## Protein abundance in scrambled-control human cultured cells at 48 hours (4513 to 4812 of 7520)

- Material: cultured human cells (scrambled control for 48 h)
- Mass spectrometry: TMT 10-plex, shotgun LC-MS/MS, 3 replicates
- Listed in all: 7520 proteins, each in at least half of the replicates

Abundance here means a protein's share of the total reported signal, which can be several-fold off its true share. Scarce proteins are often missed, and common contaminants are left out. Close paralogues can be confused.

4513. BCL9L [8.4 ppm]
4514. GLIPR1 [8.4 ppm]
4515. GLRX [8.3 ppm]
4516. MRPL33 [8.3 ppm]
4517. ZNF22 [8.3 ppm]
4518. ASB1 [8.3 ppm]
4519. SIL1 [8.3 ppm]
4520. BUB1B [8.3 ppm]
4521. NOC4L [8.3 ppm]
4522. NOB1 [8.3 ppm]
4523. LPCAT3 [8.3 ppm]
4524. MCM8 [8.3 ppm]
4525. FAM107B [8.3 ppm]
4526. ZC3H4 [8.3 ppm]
4527. ERBB2 [8.3 ppm]
4528. SELENOO [8.3 ppm]
4529. SLC20A2 [8.3 ppm]
4530. ZNF217 [8.3 ppm]
4531. PRPF38A [8.3 ppm]
4532. SIPA1L1 [8.3 ppm]
4533. NFKBIB [8.2 ppm]
4534. PLD1 [8.2 ppm]
4535. SORBS3 [8.2 ppm]
4536. AGRN [8.2 ppm]
4537. LRCH1 [8.2 ppm]
4538. CASP8 [8.2 ppm]
4539. HLCS [8.2 ppm]
4540. CARNMT1 [8.2 ppm]
4541. ATP6V0A4 [8.2 ppm]
4542. NFKBIL1 [8.2 ppm]
4543. BORCS6 [8.2 ppm]
4544. METTL2A [8.2 ppm]
4545. METTL2B [8.2 ppm]
4546. TEX10 [8.2 ppm]
4547. GPR108 [8.2 ppm]
4548. INTS13 [8.1 ppm]
4549. PIP5K1C [8.1 ppm]
4550. ATG101 [8.1 ppm]
4551. TLK2 [8.1 ppm]
4552. TMEM192 [8.1 ppm]
4553. RAB9A [8.1 ppm]
4554. PLP2 [8.1 ppm]
4555. BCS1L [8.1 ppm]
4556. TNFAIP8 [8.1 ppm]
4557. WASH2P [8.1 ppm]
4558. CYLD [8.1 ppm]
4559. GMIP [8.1 ppm]
4560. SPRYD4 [8.1 ppm]
4561. CASP6 [8.1 ppm]
4562. TIMM13 [8.1 ppm]
4563. TGOLN2 [8.1 ppm]
4564. LDLRAP1 [8.1 ppm]
4565. CCZ1B [8.1 ppm]
4566. IQSEC1 [8.1 ppm]
4567. RANBP6 [8.1 ppm]
4568. PRKD2 [8 ppm]
4569. PPP1R12C [8 ppm]
4570. ANKRD52 [8 ppm]
4571. SCRN3 [8 ppm]
4572. ARPIN [8 ppm]
4573. RBSN [8 ppm]
4574. LRRC1 [8 ppm]
4575. B4GALT7 [8 ppm]
4576. KLHL4 [8 ppm]
4577. MAFK [8 ppm]
4578. UGGT2 [8 ppm]
4579. HERC3 [8 ppm]
4580. TNFRSF10B [8 ppm]
4581. ORC4 [8 ppm]
4582. WARS2 [8 ppm]
4583. CHPF2 [7.9 ppm]
4584. ABCD1 [7.9 ppm]
4585. NFRKB [7.9 ppm]
4586. HMCES [7.9 ppm]
4587. ELOA [7.9 ppm]
4588. NHLRC2 [7.9 ppm]
4589. TEX2 [7.9 ppm]
4590. MMP15 [7.9 ppm]
4591. ALG6 [7.9 ppm]
4592. DNAJC17 [7.9 ppm]
4593. RNGTT [7.9 ppm]
4594. ZNF281 [7.9 ppm]
4595. SNIP1 [7.9 ppm]
4596. ZMYM3 [7.8 ppm]
4597. FDFT1 [7.8 ppm]
4598. CHIC2 [7.8 ppm]
4599. UBP1 [7.8 ppm]
4600. WDR7 [7.8 ppm]
4601. NNMT [7.8 ppm]
4602. RPAP1 [7.8 ppm]
4603. CHD7 [7.8 ppm]
4604. FNBP4 [7.8 ppm]
4605. JPT2 [7.8 ppm]
4606. BABAM2 [7.8 ppm]
4607. FRMD8 [7.8 ppm]
4608. ZDHHC20 [7.8 ppm]
4609. GOLM2 [7.8 ppm]
4610. ICMT [7.8 ppm]
4611. FKBP7 [7.8 ppm]
4612. LPIN1 [7.8 ppm]
4613. SETD1A [7.8 ppm]
4614. TYMP [7.8 ppm]
4615. TMBIM1 [7.8 ppm]
4616. CHMP6 [7.8 ppm]
4617. HLTF [7.8 ppm]
4618. MRGBP [7.7 ppm]
4619. RPRD1A [7.7 ppm]
4620. POLR2I [7.7 ppm]
4621. SLC39A8 [7.7 ppm]
4622. PTPN21 [7.7 ppm]
4623. C1orf52 [7.7 ppm]
4624. CYB5R2 [7.7 ppm]
4625. GID8 [7.7 ppm]
4626. LIMD2 [7.7 ppm]
4627. METTL14 [7.7 ppm]
4628. CCM2 [7.7 ppm]
4629. MAP3K3 [7.7 ppm]
4630. AIFM2 [7.7 ppm]
4631. COA1 [7.6 ppm]
4632. SCPEP1 [7.6 ppm]
4633. NDUFV2 [7.6 ppm]
4634. SBF1 [7.6 ppm]
4635. CCDC88C [7.6 ppm]
4636. TBC1D22A [7.6 ppm]
4637. STMN3 [7.6 ppm]
4638. FADS2 [7.6 ppm]
4639. BCL7A [7.6 ppm]
4640. ATG16L1 [7.6 ppm]
4641. DHX40 [7.6 ppm]
4642. HPS6 [7.6 ppm]
4643. ZC2HC1A [7.6 ppm]
4644. MAPKBP1 [7.6 ppm]
4645. IGBP1 [7.6 ppm]
4646. IREB2 [7.6 ppm]
4647. SLC25A19 [7.6 ppm]
4648. TNS2 [7.5 ppm]
4649. MED15 [7.5 ppm]
4650. CST1 [7.5 ppm]
4651. EEF1AKMT4-ECE2 [7.5 ppm]
4652. RABL3 [7.5 ppm]
4653. C11orf54 [7.5 ppm]
4654. UBAP1 [7.5 ppm]
4655. HEXIM2 [7.5 ppm]
4656. ARL4C [7.5 ppm]
4657. MACO1 [7.5 ppm]
4658. MCAT [7.5 ppm]
4659. LPCAT2 [7.5 ppm]
4660. METTL17 [7.5 ppm]
4661. IGSF8 [7.5 ppm]
4662. KNSTRN [7.5 ppm]
4663. TM7SF3 [7.5 ppm]
4664. SEMA4B [7.5 ppm]
4665. MRPL57 [7.5 ppm]
4666. PCCA [7.5 ppm]
4667. C1orf198 [7.4 ppm]
4668. KIN [7.4 ppm]
4669. Q6ZSR9 (Uncharacterized protein FLJ45252) [7.4 ppm]
4670. EI24 [7.4 ppm]
4671. CYP20A1 [7.4 ppm]
4672. RUFY3 [7.4 ppm]
4673. SAV1 [7.4 ppm]
4674. AATF [7.4 ppm]
4675. SMURF1 [7.4 ppm]
4676. RPUSD2 [7.4 ppm]
4677. UVRAG [7.4 ppm]
4678. LRWD1 [7.4 ppm]
4679. PLCG2 [7.4 ppm]
4680. NOA1 [7.4 ppm]
4681. HPS3 [7.3 ppm]
4682. FBP1 [7.3 ppm]
4683. SH3PXD2A [7.3 ppm]
4684. ARRB1 [7.3 ppm]
4685. DAAM1 [7.3 ppm]
4686. MPHOSPH8 [7.3 ppm]
4687. FNIP1 [7.3 ppm]
4688. DVL1 [7.3 ppm]
4689. DOLPP1 [7.3 ppm]
4690. PLCD3 [7.3 ppm]
4691. CST4 [7.3 ppm]
4692. MRPL4 [7.3 ppm]
4693. TRAF3IP1 [7.3 ppm]
4694. DNAJB14 [7.3 ppm]
4695. PTP4A1 [7.3 ppm]
4696. EXD2 [7.3 ppm]
4697. RHOF [7.3 ppm]
4698. CHLSN [7.3 ppm]
4699. HECW1 [7.3 ppm]
4700. MITF [7.3 ppm]
4701. LRCH3 [7.3 ppm]
4702. COL12A1 [7.2 ppm]
4703. TNFRSF12A [7.2 ppm]
4704. GTF2H4 [7.2 ppm]
4705. VEZT [7.2 ppm]
4706. HOOK1 [7.2 ppm]
4707. USP48 [7.2 ppm]
4708. MTG1 [7.2 ppm]
4709. APCDD1L [7.2 ppm]
4710. UBE2A [7.2 ppm]
4711. PTBP2 [7.2 ppm]
4712. VANGL1 [7.2 ppm]
4713. HEATR5A [7.2 ppm]
4714. DCTN5 [7.2 ppm]
4715. GFM2 [7.2 ppm]
4716. GALT [7.2 ppm]
4717. ARHGEF40 [7.2 ppm]
4718. MPDU1 [7.2 ppm]
4719. FAM219B [7.2 ppm]
4720. KATNA1 [7.2 ppm]
4721. GALNT10 [7.2 ppm]
4722. GORAB [7.2 ppm]
4723. DMAC2 [7.2 ppm]
4724. WDR89 [7.1 ppm]
4725. SETD2 [7.1 ppm]
4726. SGMS2 [7.1 ppm]
4727. TNS1 [7.1 ppm]
4728. GLMP [7.1 ppm]
4729. KIF16B [7.1 ppm]
4730. CYTH2 [7.1 ppm]
4731. BRIP1 [7.1 ppm]
4732. MARS2 [7.1 ppm]
4733. PHIP [7.1 ppm]
4734. CDC42EP3 [7.1 ppm]
4735. AKAP11 [7.1 ppm]
4736. IPO13 [7.1 ppm]
4737. ETFDH [7.1 ppm]
4738. MTMR2 [7.1 ppm]
4739. PPIP5K1 [7.1 ppm]
4740. NAPRT [7.1 ppm]
4741. NSUN6 [7.1 ppm]
4742. TNFAIP2 [7.1 ppm]
4743. WASH6P [7.1 ppm]
4744. POLR2H [7 ppm]
4745. GABPA [7 ppm]
4746. DYNC2H1 [7 ppm]
4747. DCUN1D2 [7 ppm]
4748. SERPINE2 [7 ppm]
4749. MED14 [7 ppm]
4750. DPY19L1 [7 ppm]
4751. BCL7B [7 ppm]
4752. AGA [7 ppm]
4753. WDFY1 [7 ppm]
4754. TNFRSF21 [7 ppm]
4755. ATF6 [7 ppm]
4756. TSEN34 [7 ppm]
4757. ZGPAT [7 ppm]
4758. RNF34 [7 ppm]
4759. CNTNAP1 [7 ppm]
4760. VPS26C [7 ppm]
4761. QKI [6.9 ppm]
4762. GGH [6.9 ppm]
4763. RNF181 [6.9 ppm]
4764. CAMK4 [6.9 ppm]
4765. MAX [6.9 ppm]
4766. LDAF1 [6.9 ppm]
4767. PANK3 [6.9 ppm]
4768. RXRA [6.9 ppm]
4769. TRAF6 [6.9 ppm]
4770. FAM83G [6.9 ppm]
4771. TUT4 [6.9 ppm]
4772. MAGEC2 [6.9 ppm]
4773. FAM111A [6.9 ppm]
4774. MCM3AP [6.9 ppm]
4775. ESRP2 [6.9 ppm]
4776. DMAP1 [6.8 ppm]
4777. KANK2 [6.8 ppm]
4778. CDYL [6.8 ppm]
4779. MICOS10 [6.8 ppm]
4780. MYO1F [6.8 ppm]
4781. LGMN [6.8 ppm]
4782. TOP3B [6.8 ppm]
4783. RRAGB [6.8 ppm]
4784. CCDC85C [6.8 ppm]
4785. PLPP2 [6.8 ppm]
4786. MTMR9 [6.8 ppm]
4787. TRABD [6.8 ppm]
4788. PTGFRN [6.8 ppm]
4789. SMAD4 [6.8 ppm]
4790. CGGBP1 [6.7 ppm]
4791. TMEM160 [6.7 ppm]
4792. PPFIA3 [6.7 ppm]
4793. STAG1 [6.7 ppm]
4794. TVP23B [6.7 ppm]
4795. AMIGO2 [6.7 ppm]
4796. GLA [6.7 ppm]
4797. ITPRIPL2 [6.7 ppm]
4798. SORT1 [6.7 ppm]
4799. SCAI [6.7 ppm]
4800. STX8 [6.7 ppm]
4801. KIF20B [6.7 ppm]
4802. RAB24 [6.7 ppm]
4803. DTNA [6.7 ppm]
4804. TAF7 [6.7 ppm]
4805. ANGPTL2 [6.7 ppm]
4806. RSL24D1 [6.7 ppm]
4807. UGT8 [6.7 ppm]
4808. MED6 [6.7 ppm]
4809. RAMAC [6.7 ppm]
4810. RAB38 [6.7 ppm]
4811. ATL1 [6.6 ppm]
4812. CUL9 [6.6 ppm]